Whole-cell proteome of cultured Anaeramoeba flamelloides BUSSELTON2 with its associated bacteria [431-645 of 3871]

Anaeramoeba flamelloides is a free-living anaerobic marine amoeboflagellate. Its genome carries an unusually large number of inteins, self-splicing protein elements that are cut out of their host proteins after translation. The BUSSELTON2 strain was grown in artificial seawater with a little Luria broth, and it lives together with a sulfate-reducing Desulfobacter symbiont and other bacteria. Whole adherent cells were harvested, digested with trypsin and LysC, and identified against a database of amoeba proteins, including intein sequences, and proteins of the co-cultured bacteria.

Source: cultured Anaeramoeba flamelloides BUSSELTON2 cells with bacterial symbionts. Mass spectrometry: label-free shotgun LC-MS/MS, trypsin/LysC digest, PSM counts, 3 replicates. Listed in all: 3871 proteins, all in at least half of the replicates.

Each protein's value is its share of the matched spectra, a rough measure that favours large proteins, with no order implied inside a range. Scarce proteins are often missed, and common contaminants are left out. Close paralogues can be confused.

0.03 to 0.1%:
{"gene": "M0812_00290", "description": "Fibronectin type iii domain-containing 3ba-related", "organism": "Anaeramoeba flamelloides"}
{"gene": "M0812_00318", "description": "40S ribosomal protein S4", "organism": "Anaeramoeba flamelloides"}
{"gene": "M0812_00482", "description": "Ribosomal protein L12", "organism": "Anaeramoeba flamelloides"}
{"gene": "M0812_00483", "description": "Phosphomannomutase 45a", "organism": "Anaeramoeba flamelloides"}
{"gene": "M0812_00645", "description": "Alanine--tRNA ligase", "organism": "Anaeramoeba flamelloides"}
{"gene": "M0812_01254", "description": "Phosphoglycerate kinase", "organism": "Anaeramoeba flamelloides"}
{"gene": "M0812_01480", "description": "60S ribosomal protein L23A", "organism": "Anaeramoeba flamelloides"}
{"gene": "M0812_01509", "description": "A-type inclusion protein", "organism": "Anaeramoeba flamelloides"}
{"gene": "M0812_01718", "description": "40S ribosomal protein S9-2-LIKE", "organism": "Anaeramoeba flamelloides"}
{"gene": "M0812_02278", "description": "60S ribosomal protein L8", "organism": "Anaeramoeba flamelloides"}
{"gene": "M0812_02285", "description": "Small ribosomal subunit protein uS2", "organism": "Anaeramoeba flamelloides"}
{"gene": "M0812_02378", "description": "60S ribosomal protein L13A-RELATED", "organism": "Anaeramoeba flamelloides"}
{"gene": "M0812_02421", "description": "Methionine aminopeptidase 2", "organism": "Anaeramoeba flamelloides"}
{"gene": "M0812_02452", "description": "Succinate--CoA ligase [ADP-forming] subunit beta, mitochondrial", "organism": "Anaeramoeba flamelloides"}
{"gene": "M0812_02487", "description": "Structural maintenance of chromosomes protein", "organism": "Anaeramoeba flamelloides"}
{"gene": "M0812_02513", "description": "RNA recognition motif rrm domain containing protein", "organism": "Anaeramoeba flamelloides"}
{"gene": "M0812_02526", "description": "26s proteasome non-atpase regulatory subunit", "organism": "Anaeramoeba flamelloides"}
{"gene": "M0812_02859", "description": "AP-2 complex subunit alpha", "organism": "Anaeramoeba flamelloides"}
{"gene": "M0812_02901", "description": "branched-chain-amino-acid transaminase", "organism": "Anaeramoeba flamelloides"}
{"gene": "M0812_02903", "description": "Adenylyl cyclase-associated protein", "organism": "Anaeramoeba flamelloides"}
{"gene": "M0812_03062", "description": "branched-chain-amino-acid transaminase", "organism": "Anaeramoeba flamelloides"}
{"gene": "M0812_03241", "description": "H(+)-transporting two-sector ATPase", "organism": "Anaeramoeba flamelloides"}
{"gene": "M0812_03521", "description": "Receptor for activated protein kinase c rack1", "organism": "Anaeramoeba flamelloides"}
{"gene": "M0812_03528", "description": "Dynein heavy chain, cytoplasmic", "organism": "Anaeramoeba flamelloides"}
{"gene": "M0812_03533", "description": "60S ribosomal protein L13A-RELATED", "organism": "Anaeramoeba flamelloides"}
{"gene": "M0812_03738", "description": "Xaa-pro aminopeptidase", "organism": "Anaeramoeba flamelloides"}
{"gene": "M0812_03791", "description": "26s proteasome non-atpase regulatory subunit", "organism": "Anaeramoeba flamelloides"}
{"gene": "M0812_04157", "description": "C-1-tetrahydrofolate synthase", "organism": "Anaeramoeba flamelloides"}
{"gene": "M0812_04200", "description": "Proteasome subunit alpha type", "organism": "Anaeramoeba flamelloides"}
{"gene": "M0812_04223", "description": "Succinate--CoA ligase [ADP-forming] subunit alpha, mitochondrial", "organism": "Anaeramoeba flamelloides"}
{"gene": "M0812_04234", "description": "Insulin-like growth factor binding proteinn-terminal", "organism": "Anaeramoeba flamelloides"}
{"gene": "M0812_04419", "description": "60S ribosomal protein L8", "organism": "Anaeramoeba flamelloides"}
{"gene": "M0812_04564", "description": "60S ribosomal protein L7", "organism": "Anaeramoeba flamelloides"}
{"gene": "M0812_04567", "description": "Ras-like protein rasd", "organism": "Anaeramoeba flamelloides"}
{"gene": "M0812_04611", "description": "60S ribosomal protein L7a", "organism": "Anaeramoeba flamelloides"}
{"gene": "M0812_04962", "description": "60S acidic ribosomal protein P0", "organism": "Anaeramoeba flamelloides"}
{"gene": "M0812_05441", "description": "40S ribosomal protein S4", "organism": "Anaeramoeba flamelloides"}
{"gene": "M0812_05445", "description": "Peptidase M20 dimerisation domain-containing protein", "organism": "Anaeramoeba flamelloides"}
{"gene": "M0812_05535", "description": "Phosphoglycerate kinase", "organism": "Anaeramoeba flamelloides"}
{"gene": "M0812_05558", "description": "Polyadenylate-binding protein", "organism": "Anaeramoeba flamelloides"}
{"gene": "M0812_05829", "description": "Methanogen homoaconitase large subunit", "organism": "Anaeramoeba flamelloides"}
{"gene": "M0812_05898", "description": "protein disulfide-isomerase", "organism": "Anaeramoeba flamelloides"}
{"gene": "M0812_06036", "description": "26s proteasome non-atpase regulatory subunit", "organism": "Anaeramoeba flamelloides"}
{"gene": "M0812_06127", "description": "isoleucine--tRNA ligase", "organism": "Anaeramoeba flamelloides"}
{"gene": "M0812_06235", "description": "60S ribosomal protein L13A-RELATED", "organism": "Anaeramoeba flamelloides"}
{"gene": "M0812_06317", "description": "Arp2/3 complex 41 kDa subunit", "organism": "Anaeramoeba flamelloides"}
{"gene": "M0812_06529", "description": "non-specific serine/threonine protein kinase", "organism": "Anaeramoeba flamelloides"}
{"gene": "M0812_06549", "description": "Adenylosuccinate synthetase", "organism": "Anaeramoeba flamelloides"}
{"gene": "M0812_06550", "description": "Ras-like protein rasd", "organism": "Anaeramoeba flamelloides"}
{"gene": "M0812_06556", "description": "Rad50", "organism": "Anaeramoeba flamelloides"}
{"gene": "M0812_06736", "description": "Rab7b", "organism": "Anaeramoeba flamelloides"}
{"gene": "M0812_06976", "description": "Wd repeat-containing protein", "organism": "Anaeramoeba flamelloides"}
{"gene": "M0812_07188", "description": "Cellulose synthase operon protein c", "organism": "Anaeramoeba flamelloides"}
{"gene": "M0812_07622", "description": "60S ribosomal protein L7", "organism": "Anaeramoeba flamelloides"}
{"gene": "M0812_07645", "description": "Sodium/potassium-transporting ATPase subunit alpha", "organism": "Anaeramoeba flamelloides"}
{"gene": "M0812_07757", "description": "Cytosol non-specific dipeptidase", "organism": "Anaeramoeba flamelloides"}
{"gene": "M0812_07919", "description": "aspartate--tRNA ligase", "organism": "Anaeramoeba flamelloides"}
{"gene": "M0812_08038", "description": "60S ribosomal protein L7a", "organism": "Anaeramoeba flamelloides"}
{"gene": "M0812_08299", "description": "Guanine deaminase", "organism": "Anaeramoeba flamelloides"}
{"gene": "M0812_08397", "description": "Formimidoyltransferase-cyclodeaminase", "organism": "Anaeramoeba flamelloides"}
{"gene": "M0812_08416", "description": "Serine/threonine-protein kinase fhke-related", "organism": "Anaeramoeba flamelloides"}
{"gene": "M0812_09370", "description": "2-amino-3-ketobutyrate coenzyme A ligase, mitochondrial", "organism": "Anaeramoeba flamelloides"}
{"gene": "M0812_09527", "description": "Small ribosomal subunit protein uS2", "organism": "Anaeramoeba flamelloides"}
{"gene": "M0812_09817", "description": "Cellulose synthase operon protein c", "organism": "Anaeramoeba flamelloides"}
{"gene": "M0812_09825", "description": "Small ribosomal subunit protein uS5", "organism": "Anaeramoeba flamelloides"}
{"gene": "M0812_09836", "description": "Tetratricopeptide repeat protein", "organism": "Anaeramoeba flamelloides"}
{"gene": "M0812_09966", "description": "26s protease regulatory subunit s10b", "organism": "Anaeramoeba flamelloides"}
{"gene": "M0812_10044", "description": "Alcohol dehydrogenase yqhd", "organism": "Anaeramoeba flamelloides"}
{"gene": "M0812_10070", "description": "T-complex protein 1 subunit alpha", "organism": "Anaeramoeba flamelloides"}
{"gene": "M0812_10093", "description": "Saccharolysin", "organism": "Anaeramoeba flamelloides"}
{"gene": "M0812_10129", "description": "Acetyl-coa hydrolase-related", "organism": "Anaeramoeba flamelloides"}
{"gene": "M0812_10393", "description": "60S ribosomal protein L11", "organism": "Anaeramoeba flamelloides"}
{"gene": "M0812_10798", "description": "T-complex protein 1 subunit alpha", "organism": "Anaeramoeba flamelloides"}
{"gene": "M0812_10852", "description": "glycine dehydrogenase (aminomethyl-transferring)", "organism": "Anaeramoeba flamelloides"}
{"gene": "M0812_10967", "description": "CCT-beta", "organism": "Anaeramoeba flamelloides"}
{"gene": "M0812_11028", "description": "Lipopolysaccharide assembly protein b", "organism": "Anaeramoeba flamelloides"}
{"gene": "M0812_11034", "description": "Small ribosomal subunit protein uS5", "organism": "Anaeramoeba flamelloides"}
{"gene": "M0812_11044", "description": "Cellulose synthase operon protein c", "organism": "Anaeramoeba flamelloides"}
{"gene": "M0812_11071", "description": "60S ribosomal protein L7a", "organism": "Anaeramoeba flamelloides"}
{"gene": "M0812_11534", "description": "Calcium-transporting ATPase", "organism": "Anaeramoeba flamelloides"}
{"gene": "M0812_11714", "description": "GTP-binding nuclear protein", "organism": "Anaeramoeba flamelloides"}
{"gene": "M0812_11817", "description": "NADH dehydrogenase [ubiquinone] flavoprotein 1, mitochondrial", "organism": "Anaeramoeba flamelloides"}
{"gene": "M0812_12134", "description": "Btk-binding protein-related", "organism": "Anaeramoeba flamelloides"}
{"gene": "M0812_12561", "description": "COP9 signalosome complex subunit 4", "organism": "Anaeramoeba flamelloides"}
{"gene": "M0812_13572", "description": "Dystroglycan-related", "organism": "Anaeramoeba flamelloides"}
{"gene": "M0812_13805", "description": "COP9 signalosome complex subunit 4", "organism": "Anaeramoeba flamelloides"}
{"gene": "M0812_13890", "description": "Arp2/3 complex 41 kDa subunit", "organism": "Anaeramoeba flamelloides"}
{"gene": "M0812_13909", "description": "Btk-binding protein-related", "organism": "Anaeramoeba flamelloides"}
{"gene": "M0812_13936", "description": "E2 ubiquitin-conjugating enzyme", "organism": "Anaeramoeba flamelloides"}
{"gene": "M0812_14706", "description": "F-actin-capping protein subunit alpha", "organism": "Anaeramoeba flamelloides"}
{"gene": "M0812_14807", "description": "26s proteasome non-atpase regulatory subunit", "organism": "Anaeramoeba flamelloides"}
{"gene": "M0812_14910", "description": "Geranylgeranyl transferase type-2 subunit beta", "organism": "Anaeramoeba flamelloides"}
{"gene": "M0812_15064", "description": "Vacuolar protein sorting-associated protein 35", "organism": "Anaeramoeba flamelloides"}
{"gene": "M0812_15206", "description": "C-1-tetrahydrofolate synthase", "organism": "Anaeramoeba flamelloides"}
{"gene": "M0812_15269", "description": "Cytosol non-specific dipeptidase", "organism": "Anaeramoeba flamelloides"}
{"gene": "M0812_15452", "description": "Beta-site app-cleaving enzyme", "organism": "Anaeramoeba flamelloides"}
{"gene": "M0812_15458", "description": "14-3-3 family protein", "organism": "Anaeramoeba flamelloides"}
{"gene": "M0812_15480", "description": "C2 calcium-dependent membrane targeting", "organism": "Anaeramoeba flamelloides"}
{"gene": "M0812_15541", "description": "Actin-related protein", "organism": "Anaeramoeba flamelloides"}
{"gene": "M0812_15745", "description": "RNA helicase", "organism": "Anaeramoeba flamelloides"}
{"gene": "M0812_15887", "description": "60S ribosomal protein L7", "organism": "Anaeramoeba flamelloides"}
{"gene": "M0812_15920", "description": "Uncharacterized protein", "organism": "Anaeramoeba flamelloides"}
{"gene": "M0812_15938", "description": "26S proteasome regulatory subunit 4 homolog", "organism": "Anaeramoeba flamelloides"}
{"gene": "M0812_15988", "description": "Vesicle-fusing ATPase", "organism": "Anaeramoeba flamelloides"}
{"gene": "M0812_16075", "description": "Adenylyl cyclase-associated protein", "organism": "Anaeramoeba flamelloides"}
{"gene": "M0812_16080", "description": "Arp2/3 complex 34 kDa subunit", "organism": "Anaeramoeba flamelloides"}
{"gene": "M0812_16114", "description": "Ubiquitin-like modifier-activating enzyme ATG7", "organism": "Anaeramoeba flamelloides"}
{"gene": "M0812_16206", "description": "Uncharacterized protein", "organism": "Anaeramoeba flamelloides"}
{"gene": "M0812_16239", "description": "Xaa-pro dipeptidase", "organism": "Anaeramoeba flamelloides"}
{"gene": "M0812_16475", "description": "Rubrerythrin-related", "organism": "Anaeramoeba flamelloides"}
{"gene": "M0812_16495", "description": "Endoplasmin", "organism": "Anaeramoeba flamelloides"}
{"gene": "M0812_16520", "description": "60S ribosomal protein L7", "organism": "Anaeramoeba flamelloides"}
{"gene": "M0812_16647", "description": "Dystroglycan-related", "organism": "Anaeramoeba flamelloides"}
{"gene": "M0812_16975", "description": "glycine--tRNA ligase", "organism": "Anaeramoeba flamelloides"}
{"gene": "M0812_17186", "description": "Kinesin family member 1a", "organism": "Anaeramoeba flamelloides"}
{"gene": "M0812_17194", "description": "Oxidoreductase short chain dehydrogenase/reductase family protein", "organism": "Anaeramoeba flamelloides"}
{"gene": "M0812_17211", "description": "40S ribosomal protein S5", "organism": "Anaeramoeba flamelloides"}
{"gene": "M0812_17295", "description": "26s proteasome non-atpase regulatory subunit", "organism": "Anaeramoeba flamelloides"}
{"gene": "M0812_17695", "description": "Btk-binding protein-related", "organism": "Anaeramoeba flamelloides"}
{"gene": "M0812_17699", "description": "Beta-ureidopropionase", "organism": "Anaeramoeba flamelloides"}
{"gene": "M0812_18063", "description": "Nicotinate phosphoribosyltransferase", "organism": "Anaeramoeba flamelloides"}
{"gene": "M0812_18213", "description": "Calcium-transporting ATPase", "organism": "Anaeramoeba flamelloides"}
{"gene": "M0812_18333", "description": "Kinesin family member 1a", "organism": "Anaeramoeba flamelloides"}
{"gene": "M0812_18603", "description": "26s proteasome non-atpase regulatory subunit", "organism": "Anaeramoeba flamelloides"}
{"gene": "M0812_18729", "description": "RNA helicase", "organism": "Anaeramoeba flamelloides"}
{"gene": "M0812_18845", "description": "Calcium-transporting ATPase", "organism": "Anaeramoeba flamelloides"}
{"gene": "M0812_18890", "description": "Unconventional myosin-ie", "organism": "Anaeramoeba flamelloides"}
{"gene": "M0812_19060", "description": "von willebrand factor a domain-containing protein 5a", "organism": "Anaeramoeba flamelloides"}
{"gene": "M0812_19400", "description": "START domain-containing protein", "organism": "Anaeramoeba flamelloides"}
{"gene": "M0812_19528", "description": "F-actin-capping protein subunit alpha", "organism": "Anaeramoeba flamelloides"}
{"gene": "M0812_19655", "description": "Rubrerythrin-related", "organism": "Anaeramoeba flamelloides"}
{"gene": "M0812_19960", "description": "cysteine desulfurase", "organism": "Anaeramoeba flamelloides"}
{"gene": "M0812_20062", "description": "Proteasome subunit alpha type", "organism": "Anaeramoeba flamelloides"}
{"gene": "M0812_20356", "description": "glutamate dehydrogenase [NAD(P)(+)]", "organism": "Anaeramoeba flamelloides"}
{"gene": "M0812_20507", "description": "thioredoxin-dependent peroxiredoxin", "organism": "Anaeramoeba flamelloides"}
{"gene": "M0812_20599", "description": "phosphoglycerate mutase (2,3-diphosphoglycerate-dependent)", "organism": "Anaeramoeba flamelloides"}
{"gene": "M0812_20898", "description": "CCT-beta", "organism": "Anaeramoeba flamelloides"}
{"gene": "M0812_20932", "description": "Endoplasmin", "organism": "Anaeramoeba flamelloides"}
{"gene": "M0812_21090", "description": "Geranylgeranyl transferase type-2 subunit beta", "organism": "Anaeramoeba flamelloides"}
{"gene": "M0812_21172", "description": "Arp2/3 complex 41 kDa subunit", "organism": "Anaeramoeba flamelloides"}
{"gene": "M0812_21204", "description": "Biotin and thiamine synthesis associated domain containing protein", "organism": "Anaeramoeba flamelloides"}
{"gene": "M0812_21211", "description": "60S ribosomal protein L10A", "organism": "Anaeramoeba flamelloides"}
{"gene": "M0812_21396", "description": "Vacuolar protein sorting-associated protein 35", "organism": "Anaeramoeba flamelloides"}
{"gene": "M0812_21501", "description": "Tetratricopeptide repeat protein", "organism": "Anaeramoeba flamelloides"}
{"gene": "M0812_21598", "description": "Cytosol non-specific dipeptidase", "organism": "Anaeramoeba flamelloides"}
{"gene": "M0812_21607", "description": "Aminomethyltransferase", "organism": "Anaeramoeba flamelloides"}
{"gene": "M0812_21726", "description": "Biotin and thiamine synthesis associated domain containing protein", "organism": "Anaeramoeba flamelloides"}
{"gene": "M0812_21792", "description": "14-3-3 family protein", "organism": "Anaeramoeba flamelloides"}
{"gene": "M0812_21814", "description": "C2 calcium-dependent membrane targeting", "organism": "Anaeramoeba flamelloides"}
{"gene": "M0812_21959", "description": "Phospholipase B-like", "organism": "Anaeramoeba flamelloides"}
{"gene": "M0812_21981", "description": "Diflavin flavoprotein a 2-related", "organism": "Anaeramoeba flamelloides"}
{"gene": "M0812_22268", "description": "Fimbrin-2", "organism": "Anaeramoeba flamelloides"}
{"gene": "M0812_22362", "description": "Btk-binding protein-related", "organism": "Anaeramoeba flamelloides"}
{"gene": "M0812_22439", "description": "glycine dehydrogenase (aminomethyl-transferring)", "organism": "Anaeramoeba flamelloides"}
{"gene": "M0812_22454", "description": "Adenylyl cyclase-associated protein", "organism": "Anaeramoeba flamelloides"}
{"gene": "M0812_23431", "description": "Rcc1 and btb domain containing protein", "organism": "Anaeramoeba flamelloides"}
{"gene": "M0812_23500", "description": "60S ribosomal protein L13A-RELATED", "organism": "Anaeramoeba flamelloides"}
{"gene": "M0812_23577", "description": "T-complex protein 1 subunit alpha", "organism": "Anaeramoeba flamelloides"}
{"gene": "M0812_23993", "description": "60S acidic ribosomal protein P0", "organism": "Anaeramoeba flamelloides"}
{"gene": "M0812_24226", "description": "Beta-ureidopropionase", "organism": "Anaeramoeba flamelloides"}
{"gene": "M0812_24316", "description": "purine-nucleoside phosphorylase", "organism": "Anaeramoeba flamelloides"}
{"gene": "M0812_24385", "description": "Phosphomannomutase 45a", "organism": "Anaeramoeba flamelloides"}
{"gene": "M0812_24416", "description": "Phosphoglycerate kinase", "organism": "Anaeramoeba flamelloides"}
{"gene": "M0812_24807", "description": "26s proteasome non-atpase regulatory subunit", "organism": "Anaeramoeba flamelloides"}
{"gene": "M0812_24924", "description": "Lon protease homolog", "organism": "Anaeramoeba flamelloides"}
{"gene": "M0812_25091", "description": "AP-2 complex subunit alpha", "organism": "Anaeramoeba flamelloides"}
{"gene": "M0812_25135", "description": "serine--tRNA ligase", "organism": "Anaeramoeba flamelloides"}
{"gene": "M0812_25507", "description": "Stress response protein nst1", "organism": "Anaeramoeba flamelloides"}
{"gene": "M0812_25705", "description": "START domain-containing protein", "organism": "Anaeramoeba flamelloides"}
{"gene": "M0812_25736", "description": "Hsc70cb isoform g-related", "organism": "Anaeramoeba flamelloides"}
{"gene": "M0812_25770", "description": "Receptor for activated protein kinase c rack1", "organism": "Anaeramoeba flamelloides"}
{"gene": "M0812_25786", "description": "T-complex protein 1 subunit zeta", "organism": "Anaeramoeba flamelloides"}
{"gene": "M0812_26347", "description": "Coronin", "organism": "Anaeramoeba flamelloides"}
{"gene": "M0812_26490", "description": "Dd-gdca protein", "organism": "Anaeramoeba flamelloides"}
{"gene": "M0812_26559", "description": "cysteine desulfurase", "organism": "Anaeramoeba flamelloides"}
{"gene": "M0812_26654", "description": "Hsp70-hsp90 organizing protein", "organism": "Anaeramoeba flamelloides"}
{"gene": "M0812_26896", "description": "Proteasome subunit alpha type", "organism": "Anaeramoeba flamelloides"}
{"gene": "M0812_27160", "description": "Structural maintenance of chromosomes protein", "organism": "Anaeramoeba flamelloides"}
{"gene": "M0812_27214", "description": "Methionine aminopeptidase 2", "organism": "Anaeramoeba flamelloides"}
{"gene": "M0812_27348", "description": "Uncharacterized protein", "organism": "Anaeramoeba flamelloides"}
{"gene": "M0812_27404", "description": "Glutamate dehydrogenase", "organism": "Anaeramoeba flamelloides"}
{"gene": "M0812_27526", "description": "60S ribosomal protein L7", "organism": "Anaeramoeba flamelloides"}
{"gene": "M0812_27540", "description": "thioredoxin-dependent peroxiredoxin", "organism": "Anaeramoeba flamelloides"}
{"gene": "M0812_27652", "description": "T-complex protein 1 subunit eta", "organism": "Anaeramoeba flamelloides"}
{"gene": "M0812_27755", "description": "60S ribosomal protein L27", "organism": "Anaeramoeba flamelloides"}
{"gene": "M0812_27952", "description": "T-complex protein 1 subunit epsilon", "organism": "Anaeramoeba flamelloides"}
{"gene": "M0812_28048", "description": "Cadherin domain-containing protein", "organism": "Anaeramoeba flamelloides"}
{"gene": "M0812_28176", "description": "Uncharacterized protein", "organism": "Anaeramoeba flamelloides"}
{"gene": "M0812_28279", "description": "Glutamate dehydrogenase", "organism": "Anaeramoeba flamelloides"}
{"gene": "M0812_28545", "description": "Formimidoyltransferase-cyclodeaminase", "organism": "Anaeramoeba flamelloides"}
{"gene": "M0812_28671", "description": "Guanine deaminase", "organism": "Anaeramoeba flamelloides"}
{"gene": "M0812_28772", "description": "F-actin-capping protein subunit beta", "organism": "Anaeramoeba flamelloides"}
{"gene": "M0812_29075", "description": "Cop9 signalosome complex subunit", "organism": "Anaeramoeba flamelloides"}
{"gene": "M0812_29132", "description": "CCT-beta", "organism": "Anaeramoeba flamelloides"}
{"gene": "M0812_29218", "description": "Phosphatidylserine decarboxylase", "organism": "Anaeramoeba flamelloides"}
{"gene": "M0812_29253", "description": "60s ribosomal protein l7a", "organism": "Anaeramoeba flamelloides"}
{"gene": "M0812_29749", "description": "Aminotransferase class I/classII large domain-containing protein", "organism": "Anaeramoeba flamelloides"}
{"gene": "M0812_30292", "description": "Substrate carrier family protein a", "organism": "Anaeramoeba flamelloides"}
{"gene": "M0812_30300", "description": "Ribosomal protein L19", "organism": "Anaeramoeba flamelloides"}
{"gene": "WDP83839.1", "description": "MAG: fumarate hydratase", "organism": "Desulfobacter sp."}
{"gene": "WDP84270.1", "description": "MAG: TAXI family TRAP transporter solute-binding subunit", "organism": "Desulfobacter sp."}
{"gene": "WDP84486.1", "description": "MAG: amino acid ABC transporter substrate-binding protein", "organism": "Desulfobacter sp."}
{"gene": "WDP85244.1", "description": "MAG: 2-hydroxyacyl-CoA dehydratase", "organism": "Desulfobacter sp."}
{"gene": "WDP85458.1", "description": "MAG: acetyl-CoA decarbonylase/synthase complex subunit gamma", "organism": "Desulfobacter sp."}
{"gene": "WDP85626.1", "description": "MAG: adenylate kinase", "organism": "Desulfobacter sp."}
{"gene": "WDP85685.1", "description": "MAG: (Fe-S)-binding protein", "organism": "Desulfobacter sp."}
{"gene": "WDP86076.1", "description": "MAG: CoB--CoM heterodisulfide reductase iron-sulfur subunit A family protein", "organism": "Desulfobacter sp."}
{"gene": "WDP86381.1", "description": "MAG: SurA N-terminal domain-containing protein", "organism": "Desulfobacter sp."}
{"gene": "WDP86791.1", "description": "MAG: Ni/Fe hydrogenase subunit alpha", "organism": "Desulfobacter sp."}
{"gene": "WDP86986.1", "description": "MAG: pyruvate carboxylase subunit B", "organism": "Desulfobacter sp."}
{"gene": "WDP87121.1", "description": "MAG: AMP-binding protein", "organism": "Desulfobacter sp."}
{"gene": "WDP87192.1", "description": "MAG: DNA-directed RNA polymerase subunit beta'", "organism": "Desulfobacter sp."}
{"gene": "WDP87193.1", "description": "MAG: DNA-directed RNA polymerase subunit beta", "organism": "Desulfobacter sp."}
{"gene": "WDP87463.1", "description": "MAG: nickel-dependent hydrogenase large subunit", "organism": "Desulfobacter sp."}
{"gene": "WDP87570.1", "description": "MAG: argininosuccinate synthase", "organism": "Desulfobacter sp."}